== Nuclear pore-enriched fraction of human DLD-1 cells carrying auxin-degradable NUP50 (1 to 214 of 2788) ==

NUP50 is a mobile nucleoporin of the nuclear basket that binds NUP153 and importin-alpha, and it takes part in nuclear import. Here both NUP50 alleles in DLD-1 colorectal cancer cells carry an auxin-inducible degron, and these cells were not given auxin. The fraction was prepared by detergent extraction and Empigen elution to enrich nuclear pore complexes.

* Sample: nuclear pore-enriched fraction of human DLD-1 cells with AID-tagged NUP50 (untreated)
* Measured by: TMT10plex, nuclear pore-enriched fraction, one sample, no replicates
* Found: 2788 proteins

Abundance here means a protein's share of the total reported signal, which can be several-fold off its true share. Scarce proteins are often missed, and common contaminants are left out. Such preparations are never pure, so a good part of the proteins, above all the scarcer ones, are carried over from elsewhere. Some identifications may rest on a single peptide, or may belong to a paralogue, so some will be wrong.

symbol	accession	description	abundance (ppm)	known location
ACTB	P60709	Actin, cytoplasmic 1	65000	cytoplasm and cytoskeleton
LMNA	P02545	Prelamin-A/C	52000	nucleus and nucleoplasm
PLEC	Q15149	Plectin	48000	cytoplasm and cytoskeleton
AHNAK	Q09666	Neuroblast differentiation-associated protein AHNAK	20000	nucleus
DSP	P15924	Desmoplakin	17000	cell junction and desmosome
HNRNPA1	P09651	Heterogeneous nuclear ribonucleoprotein A1	16000	nucleus and cytoplasm
LMNB1	P20700	Lamin-B1	16000	nucleus
EEF1A1	P68104	Elongation factor 1-alpha 1	15000	cytoplasm and nucleus
GAPDH	P04406	Glyceraldehyde-3-phosphate dehydrogenase	15000	cytoplasm and cytosol
SFPQ	P23246	Splicing factor, proline- and glutamine-rich	14000	nucleus and cytoplasm
NONO	Q15233	Non-POU domain-containing octamer-binding protein	13000	nucleus and nucleolus
HNRNPC	P07910	Heterogeneous nuclear ribonucleoproteins C1/C2	12000	nucleus
SPTAN1	Q13813	Spectrin alpha chain, non-erythrocytic 1	11000	cytoplasm and cytoskeleton
HNRNPL	P14866	Heterogeneous nuclear ribonucleoprotein L	10000	nucleus and nucleoplasm
PARP1	P09874	Poly [ADP-ribose] polymerase 1	10000	chromosome and nucleus
SPTBN1	Q01082	Spectrin beta chain, non-erythrocytic 1	10000	cytoplasm and cytoskeleton
SYNCRIP	O60506	Heterogeneous nuclear ribonucleoprotein Q	8800	cytoplasm and microsome
HNRNPA2B1	P22626	Heterogeneous nuclear ribonucleoproteins A2/B1	8600	nucleus and nucleoplasm
TUBB4B	P68371	Tubulin beta-4B chain	8300	cytoplasm and cytoskeleton
HNRNPA3	P51991	Heterogeneous nuclear ribonucleoprotein A3	8200	nucleus
LMNB2	Q03252	Lamin-B2	7900	nucleus
FLNA	P21333	Filamin-A	6900	cytoplasm and cell cortex
TPR	P12270	Nucleoprotein TPR	6500	nucleus and nuclear pore complex
PPL	O60437	Periplakin	5800	cell junction and desmosome
SEPTIN9	Q9UHD8	Septin-9	5700	cytoplasm and cytoskeleton
DDX17	Q92841	Probable ATP-dependent RNA helicase DDX17	5400	nucleus and nucleolus
HMGB1	P09429	High mobility group protein B1	5400	nucleus and chromosome
NPM1	P06748	Nucleophosmin	5300	nucleus and nucleolus
HNRNPU	Q00839	Heterogeneous nuclear ribonucleoprotein U	5300	nucleus and chromosome
RBMX	P38159	RNA-binding motif protein, X chromosome	5200	nucleus
HMGB2	P26583	High mobility group protein B2	5200	nucleus and chromosome
CORO1C	Q9ULV4	Coronin-1C	4600	cell membrane and cell projection
PRPF8	Q6P2Q9	Pre-mRNA-processing-splicing factor 8	4200	nucleus
EZR	P15311	Ezrin	3900	apical cell membrane and cell projection
CTTN	Q14247	Src substrate cortactin	3900	cytoplasm and cytoskeleton
DDX5	P17844	Probable ATP-dependent RNA helicase DDX5	3900	nucleus and nucleolus
SMCHD1	A6NHR9	Structural maintenance of chromosomes flexible hinge domain-containing protein 1	3900	chromosome
LIMA1	Q9UHB6	LIM domain and actin-binding protein 1	3800	cytoplasm and cell junction
SNRNP200	O75643	U5 small nuclear ribonucleoprotein 200 kDa helicase	3600	nucleus
MYH9	P35579	Myosin-9	3500	cytoplasm and cytoskeleton
RANBP2	P49792	E3 SUMO-protein ligase RanBP2	3500	nucleus and nuclear pore complex
DDX3X	O00571	ATP-dependent RNA helicase DDX3X	3500	cell membrane and nucleus
HSPA8	P11142	Heat shock cognate 71 kDa protein	3500	cytoplasm and melanosome
CORO1B	Q9BR76	Coronin-1B	3400	cytoplasm and cytoskeleton
NOP56	O00567	Nucleolar protein 56	3400	nucleus and nucleolus
PSIP1	O75475	PC4 and SFRS1-interacting protein	3300	nucleus
HNRNPR	O43390	Heterogeneous nuclear ribonucleoprotein R	3200	nucleus and microsome
PTBP1	P26599	Polypyrimidine tract-binding protein 1	3200	nucleus
RCC2	Q9P258	Protein RCC2	3100	nucleus and nucleolus
PPIB	P23284	Peptidyl-prolyl cis-trans isomerase B	3000	virion and endoplasmic reticulum
PSPC1	Q8WXF1	Paraspeckle component 1	3000	nucleus and nucleolus
ILF3	Q12906	Interleukin enhancer-binding factor 3	2800	nucleus and nucleolus
FLNB	O75369	Filamin-B	2800	cytoplasm and cell cortex
DSG2	Q14126	Desmoglein-2	2800	cell membrane and cell junction
CORO1A	P31146	Coronin-1A	2800	cytoplasm and cytoskeleton
CHD4	Q14839	Chromodomain-helicase-DNA-binding protein 4	2800	nucleus and cytoplasm
HNRNPA0	Q13151	Heterogeneous nuclear ribonucleoprotein A0	2700	nucleus
TOP2A	P11388	DNA topoisomerase 2-alpha	2700	cytoplasm and nucleus
PKP2	Q99959	Plakophilin-2	2600	nucleus and cell junction
DDX21	Q9NR30	Nucleolar RNA helicase 2	2500	nucleus and nucleolus
SEPTIN7	Q16181	Septin-7	2500	cytoplasm and chromosome
FUS	P35637	RNA-binding protein FUS	2500	nucleus
TOP1	P11387	DNA topoisomerase 1	2500	nucleus and nucleolus
NOLC1	Q14978	Nucleolar and coiled-body phosphoprotein 1	2400	nucleus and nucleolus
SAFB2	Q14151	Scaffold attachment factor B2	2400	cytoplasm and nucleus
SNRNP70	P08621	U1 small nuclear ribonucleoprotein 70 kDa	2400	nucleus and nucleoplasm
ALDOA	P04075	Fructose-bisphosphate aldolase A	2300	cytoplasm and myofibril
SUB1	P53999	Activated RNA polymerase II transcriptional coactivator p15	2300	nucleus
TJP1	Q07157	Tight junction protein 1	2300	cell membrane and cell junction
JUP	P14923	Junction plakoglobin	2200	cell junction and adherens junction
ACIN1	Q9UKV3	Apoptotic chromatin condensation inducer in the nucleus	2200	nucleus and nucleoplasm
KHDRBS1	Q07666	KH domain-containing, RNA-binding, signal transduction-associated protein 1	2200	nucleus and cytoplasm
SEPTIN11	Q9NVA2	Septin-11	2200	cytoplasm and cytoskeleton
SMC1A	Q14683	Structural maintenance of chromosomes protein 1A	2200	nucleus and chromosome
TMPO	ENSG00000120802	c("Lamina-associated polypeptide 2, isoforms beta/gamma	2100	
EFTUD2	Q15029	116 kDa U5 small nuclear ribonucleoprotein component	2100	nucleus
LMO7	Q8WWI1	LIM domain only protein 7	2000	
SMC3	Q9UQE7	Structural maintenance of chromosomes protein 3	2000	nucleus and chromosome
SUPT16H	Q9Y5B9	FACT complex subunit SPT16	2000	nucleus and chromosome
PRKDC	P78527	DNA-dependent protein kinase catalytic subunit	2000	nucleus and nucleolus
MYO1C	O00159	Unconventional myosin-Ic	1900	cytoplasm and nucleus
RBM14	Q96PK6	RNA-binding protein 14	1900	nucleus and nucleolus
EWSR1	Q01844	RNA-binding protein EWS	1900	nucleus and cytoplasm
SMARCA5	O60264	SWI/SNF-related matrix-associated actin-dependent regulator of chromatin subfamily A member 5	1900	nucleus and chromosome
MCM3	P25205	DNA replication licensing factor MCM3	1900	nucleus and chromosome
NT5E	P21589	5'-nucleotidase	1900	cell membrane
RALY	Q9UKM9	RNA-binding protein Raly	1900	nucleus
SP100	P23497	Nuclear autoantigen Sp-100	1900	nucleus and pml body
TAF15	Q92804	TATA-binding protein-associated factor 2N	1800	nucleus and cytoplasm
DNM2	P50570	Dynamin-2	1800	cytoplasm and cytoskeleton
DEK	P35659	Protein DEK	1800	nucleus
NCL	P19338	Nucleolin	1800	nucleus and nucleolus
FBL	P22087	rRNA 2'-O-methyltransferase fibrillarin	1700	nucleus and nucleolus
TCOF1	Q13428	Treacle protein	1700	nucleus and nucleolus
MISP	Q8IVT2	Mitotic interactor and substrate of PLK1	1700	cell junction and focal adhesion
CKAP4	Q07065	Cytoskeleton-associated protein 4	1700	endoplasmic reticulum and cell membrane
CAPZB	P47756	F-actin-capping protein subunit beta	1700	cytoplasm and cytoskeleton
UACA	Q9BZF9	Uveal autoantigen with coiled-coil domains and ankyrin repeats	1600	nucleus and cytoplasm
CBX5	P45973	Chromobox protein homolog 5	1600	nucleus and chromosome
NUP153	P49790	Nuclear pore complex protein Nup153	1600	nucleus and nuclear pore complex
TUBB	P07437	Tubulin beta chain	1600	cytoplasm and cytoskeleton
DYNC1H1	Q14204	Cytoplasmic dynein 1 heavy chain 1	1600	cytoplasm and cytoskeleton
ACTR2	P61160	Actin-related protein 2	1600	cytoplasm and cytoskeleton
HCFC1	P51610	Host cell factor 1	1600	cytoplasm and nucleus
TJP2	Q9UDY2	Tight junction protein 2	1600	cell junction and adherens junction
MAP4	P27816	Microtubule-associated protein 4	1600	cytoplasm and cytoskeleton
THOC2	Q8NI27	THO complex subunit 2	1600	nucleus and cytoplasm
SRSF3	P84103	Serine/arginine-rich splicing factor 3	1500	nucleus and cytoplasm
RBM25	P49756	RNA-binding protein 25	1500	nucleus and cytoplasm
PRPF40A	O75400	Pre-mRNA-processing factor 40 homolog A	1500	nucleus
ALDH18A1	P54886	Delta-1-pyrroline-5-carboxylate synthase	1500	mitochondrion
MACF1	Q9UPN3	Microtubule-actin cross-linking factor 1, isoforms 1/2/3/4/5	1500	cytoplasm and cytoskeleton
SMARCC1	Q92922	SWI/SNF complex subunit SMARCC1	1400	nucleus and cytoplasm
ACTR3	P61158	Actin-related protein 3	1400	cytoplasm and cytoskeleton
MCM4	P33991	DNA replication licensing factor MCM4	1400	nucleus and chromosome
ARPC1B	O15143	Actin-related protein 2/3 complex subunit 1B	1400	cytoplasm and cytoskeleton
CNN3	Q15417	Calponin-3	1400	
THRAP3	Q9Y2W1	Thyroid hormone receptor-associated protein 3	1400	nucleus and nucleoplasm
SAFB	Q15424	Scaffold attachment factor B1	1400	nucleus
HNRNPK	P61978	Heterogeneous nuclear ribonucleoprotein K	1400	cytoplasm and nucleus
RBBP7	Q16576	Histone-binding protein RBBP7	1400	nucleus
MKI67	P46013	Proliferation marker protein Ki-67	1400	chromosome and nucleus
PDCD11	Q14690	Protein RRP5 homolog	1400	nucleus and nucleolus
MTA2	O94776	Metastasis-associated protein MTA2	1400	nucleus
UBTF	P17480	Nucleolar transcription factor 1	1300	nucleus and nucleolus
DNMT1	P26358	DNA (cytosine-5)-methyltransferase 1	1300	nucleus
SSRP1	Q08945	FACT complex subunit SSRP1	1300	nucleus and nucleolus
MCM6	Q14566	DNA replication licensing factor MCM6	1300	nucleus and chromosome
CGN	Q9P2M7	Cingulin	1300	cell junction and tight junction
TOP2B	Q02880	DNA topoisomerase 2-beta	1200	nucleus and nucleolus
PCNA	P12004	Proliferating cell nuclear antigen	1200	nucleus
HSPA5	P11021	Endoplasmic reticulum chaperone BiP	1200	endoplasmic reticulum and melanosome
TP53BP1	Q12888	TP53-binding protein 1	1200	nucleus and chromosome
KTN1	Q86UP2	Kinectin	1200	endoplasmic reticulum
HNRNPD	Q14103	Heterogeneous nuclear ribonucleoprotein D0	1200	nucleus and cytoplasm
NUP133	Q8WUM0	Nuclear pore complex protein Nup133	1200	nucleus and nuclear pore complex
CD2AP	Q9Y5K6	CD2-associated protein	1200	cytoplasm and cytoskeleton
ARID1A	O14497	AT-rich interactive domain-containing protein 1A	1100	nucleus
DDX23	Q9BUQ8	Probable ATP-dependent RNA helicase DDX23	1100	nucleus and chromosome
ADD1	P35611	Alpha-adducin	1100	cytoplasm and cytoskeleton
LIG3	P49916	DNA ligase 3	1100	mitochondrion and nucleus
RECQL	P46063	ATP-dependent DNA helicase Q1	1100	nucleus
SVIL	O95425	Supervillin	1100	cell membrane and cytoplasm
MCM2	P49736	DNA replication licensing factor MCM2	1100	nucleus and chromosome
LUZP1	Q86V48	Leucine zipper protein 1	1100	cytoplasm and cytoskeleton
HDAC2	Q92769	Histone deacetylase 2	1100	nucleus and cytoplasm
SMARCA4	P51532	SWI/SNF-related matrix-associated actin-dependent regulator of chromatin subfamily A member 4	1100	nucleus
BAIAP2L1	Q9UHR4	BAR/IMD domain-containing adapter protein 2-like 1	1100	cytoplasm and cytoskeleton
RAE1	P78406	mRNA export factor RAE1	1000	cytoplasm and nucleus
NUP93	Q8N1F7	Nuclear pore complex protein Nup93	1000	nucleus and nuclear pore complex
RAD50	Q92878	DNA repair protein RAD50	1000	nucleus and chromosome
NUP214	P35658	Nuclear pore complex protein Nup214	1000	nucleus and nuclear pore complex
PRPF19	Q9UMS4	Pre-mRNA-processing factor 19	1000	nucleus and nucleoplasm
MPRIP	Q6WCQ1	Myosin phosphatase Rho-interacting protein	1000	cytoplasm and cytoskeleton
VRK1	Q99986	Serine/threonine-protein kinase VRK1	1000	nucleus and cytoplasm
CDC42BPB	Q9Y5S2	Serine/threonine-protein kinase MRCK beta	990	cytoplasm and cell membrane
MCM5	P33992	DNA replication licensing factor MCM5	970	nucleus and chromosome
RRBP1	Q9P2E9	Ribosome-binding protein 1	960	endoplasmic reticulum
SF3B3	Q15393	Splicing factor 3B subunit 3	960	nucleus
NUP98	P52948	Nuclear pore complex protein Nup98-Nup96	960	nucleus and nuclear pore complex
NOP58	Q9Y2X3	Nucleolar protein 58	960	nucleus and nucleolus
DHX9	Q08211	ATP-dependent RNA helicase A	960	nucleus and nucleoplasm
MDH2	P40926	Malate dehydrogenase, mitochondrial	950	mitochondrion
BUB3	O43684	Mitotic checkpoint protein BUB3	940	nucleus and chromosome
SART1	O43290	U4/U6.U5 tri-snRNP-associated protein 1	940	nucleus
MCM7	P33993	DNA replication licensing factor MCM7	930	nucleus and chromosome
ADD3	Q9UEY8	Gamma-adducin	920	cytoplasm and cytoskeleton
BCLAF1	Q9NYF8	Bcl-2-associated transcription factor 1	910	cytoplasm and nucleus
SRRM2	Q9UQ35	Serine/arginine repetitive matrix protein 2	910	nucleus
MYO1B	O43795	Unconventional myosin-Ib	910	
PNN	Q9H307	Pinin	910	nucleus and cell junction
AKAP9	Q99996	A-kinase anchor protein 9	900	Golgi and cytoplasm
SNRPA	P09012	U1 small nuclear ribonucleoprotein A	900	nucleus
SF3B2	Q13435	Splicing factor 3B subunit 2	890	nucleus
NUP210	Q8TEM1	Nuclear pore membrane glycoprotein 210	890	nucleus and nuclear pore complex
NUP205	Q92621	Nuclear pore complex protein Nup205	880	nucleus and nuclear pore complex
PDS5B	Q9NTI5	Sister chromatid cohesion protein PDS5 homolog B	880	nucleus
HNRNPAB	Q99729	Heterogeneous nuclear ribonucleoprotein A/B	880	nucleus and cytoplasm
ZNF638	Q14966	Zinc finger protein 638	880	nucleus
MYO1D	O94832	Unconventional myosin-Id	870	cytoplasm and perikaryon
RBBP6	Q7Z6E9	E3 ubiquitin-protein ligase RBBP6	870	nucleus and nucleolus
PWP2	Q15269	Periodic tryptophan protein 2 homolog	870	nucleus and nucleolus
CLIP1	P30622	CAP-Gly domain-containing linker protein 1	870	cytoplasm and cytoskeleton
ABCF1	Q8NE71	ATP-binding cassette sub-family F member 1	860	cytoplasm and nucleus
SMARCC2	Q8TAQ2	SWI/SNF complex subunit SMARCC2	850	nucleus
CRYZ	Q08257	Quinone oxidoreductase	850	cytoplasm
PRPF6	O94906	Pre-mRNA-processing factor 6	840	nucleus and nucleoplasm
SF3B1	O75533	Splicing factor 3B subunit 1	840	nucleus
NAT10	Q9H0A0	RNA cytidine acetyltransferase	840	nucleus and nucleolus
ACTN4	O43707	Alpha-actinin-4	830	nucleus and cytoplasm
WDR3	Q9UNX4	WD repeat-containing protein 3	830	nucleus and nucleolus
APEX1	P27695	DNA repair nuclease/redox regulator APEX1	820	nucleus and nucleolus
CHAMP1	Q96JM3	Chromosome alignment-maintaining phosphoprotein 1	820	nucleus and chromosome
CRYBG1	Q9Y4K1	Beta/gamma crystallin domain-containing protein 1	820	
EIF5B	O60841	Eukaryotic translation initiation factor 5B	810	cytoplasm
DHX15	O43143	ATP-dependent RNA helicase DHX15	800	nucleus and nucleolus
WDR36	ENSG00000134987	WD repeat-containing protein 36	790	
ARPC1A	Q92747	Actin-related protein 2/3 complex subunit 1A	790	cytoplasm and cytoskeleton
NUP160	Q12769	Nuclear pore complex protein Nup160	790	nucleus and nuclear pore complex
EPS8	Q12929	Epidermal growth factor receptor kinase substrate 8	780	cytoplasm and cell cortex
BAZ1A	Q9NRL2	Bromodomain adjacent to zinc finger domain protein 1A	780	nucleus
SRRM1	Q8IYB3	Serine/arginine repetitive matrix protein 1	770	nucleus
ILF2	Q12905	Interleukin enhancer-binding factor 2	770	nucleus and nucleolus
HSD17B4	P51659	Peroxisomal multifunctional enzyme type 2	770	peroxisome
EPRS1	P07814	Bifunctional glutamate/proline--tRNA ligase	770	cytoplasm and cytosol
AFDN	P55196	Afadin	770	cell junction and adherens junction
SAP18	O00422	Histone deacetylase complex subunit SAP18	770	nucleus and cytoplasm
CIRBP	Q14011	Cold-inducible RNA-binding protein	760	nucleus and nucleoplasm
ACTG1	P63261	Actin, cytoplasmic 2	760	cytoplasm and cytoskeleton
SMC6	Q96SB8	Structural maintenance of chromosomes protein 6	760	nucleus and chromosome
SEPTIN2	Q15019	Septin-2	750	cytoplasm and cytoskeleton
CCN1	O00622	CCN family member 1	740	secreted
PA2G4	Q9UQ80	Proliferation-associated protein 2G4	740	cytoplasm and nucleus
BAIAP2	Q9UQB8	BAR/IMD domain-containing adapter protein 2	740	cytoplasm and membrane

Actin, lamin A/C and plectin dominate the list, showing that the preparation also carries cytoskeleton and nuclear lamina. TPR and RANBP2 are the most prominent nucleoporins, and the membrane nucleoporin POM121 is detected at low level. Keratins were excluded during the authors' processing.